## G3P621 (Uncharacterized protein) in Gasterosteus aculeatus

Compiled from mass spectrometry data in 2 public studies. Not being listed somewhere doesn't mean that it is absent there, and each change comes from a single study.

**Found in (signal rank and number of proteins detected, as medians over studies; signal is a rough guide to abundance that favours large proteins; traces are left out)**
* body cavity fluid — #32 of 150 (1 study)
* body cavity fluid (Gasterosteus aculeatus with Schistocephalus solidus) — #41 of 180 (1 study)
* gill — #550 of 1200 (1 study)